**PC 18:1_24:1**

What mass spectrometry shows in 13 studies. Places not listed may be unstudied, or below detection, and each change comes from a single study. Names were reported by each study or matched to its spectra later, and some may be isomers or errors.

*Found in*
• MIA PaCa-2 cells (Homo sapiens)	2 studies
• brain (Mus musculus)	2 studies
• basal ganglia (Mus musculus)	2 studies
• cerebellum (Mus musculus)	2 studies
• hypothalamus (Mus musculus)	2 studies
• medulla (Mus musculus)	2 studies
• midbrain (Mus musculus)	2 studies
• pons (Mus musculus)	2 studies
• thalamus (Mus musculus)	2 studies
• Abram cells (Canis lupus familiaris)	1 study
• Angus cells (Canis lupus familiaris)	1 study
• Bliley cells (Canis lupus familiaris)	1 study
• C2 cells (Canis lupus familiaris)	1 study
• CML10C2 cells (Canis lupus familiaris)	1 study
• CML6M cells (Canis lupus familiaris)	1 study
• CMT12 cells (Canis lupus familiaris)	1 study
• CMT27 cells (Canis lupus familiaris)	1 study
• CTAC cells (Canis lupus familiaris)	1 study
• Cindy-HSA cells (Canis lupus familiaris)	1 study
• D17 cells (Canis lupus familiaris)	1 study
• DH82 cells (Canis lupus familiaris)	1 study
• Den-HSA cells (Canis lupus familiaris)	1 study
• Gracie cells (Canis lupus familiaris)	1 study
• HMPOS cells (Canis lupus familiaris)	1 study
• Jones cells (Canis lupus familiaris)	1 study
• Kinsey cells (Canis lupus familiaris)	1 study
• McKinley cells (Canis lupus familiaris)	1 study
• Moresco cells (Canis lupus familiaris)	1 study
• Nike cells (Canis lupus familiaris)	1 study
• OS24 cells (Canis lupus familiaris)	1 study
• OSA8 cells (Canis lupus familiaris)	1 study
• PARKS cells (Canis lupus familiaris)	1 study
• SB cells (Canis lupus familiaris)	1 study
• STSA-1 cells (Canis lupus familiaris)	1 study
• Tyler1 cells (Canis lupus familiaris)	1 study
• Tyler2 cells (Canis lupus familiaris)	1 study
• Yamane cells (Canis lupus familiaris)	1 study
• skeletal muscle (Danio rerio)	1 study
• HEK293 cells (Homo sapiens)	1 study
• dedifferentiated liposarcoma cells (Homo sapiens)	1 study
• A375 cells (Homo sapiens)	1 study
• A549 cells (Homo sapiens)	1 study
• A549 cells (Homo sapiens with Rickettsia parkeri)	1 study
• PANC-1 cells (Homo sapiens)	1 study
• RCC4 cells (Homo sapiens)	1 study
• adrenal gland (Mus musculus)	1 study
• eye (Mus musculus)	1 study
• kidney (Mus musculus)	1 study
• cerebral cortex (Mus musculus)	1 study
• hippocampus (Mus musculus)	1 study
• olfactory bulb (Mus musculus)	1 study
• CD8+ T cells (Mus musculus)	1 study
• liver (Mus musculus)	1 study

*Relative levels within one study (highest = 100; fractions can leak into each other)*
• Mus musculus: medulla 100, pons 81, thalamus 41, cerebellum 33, down to hippocampus 5

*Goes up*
• ranolazine vs no ranolazine, in vemurafenib-resistant cells, in human A375 melanoma cells: 4.7x (n=4)

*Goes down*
• vemurafenib-resistant vs parental, in human A375 melanoma cells: 3.3x (n=4)

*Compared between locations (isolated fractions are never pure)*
• cerebellum vs cerebral cortex, in brain regions of 92-week-old wild-type C57BL/6N mice: 3.2x higher (n=16)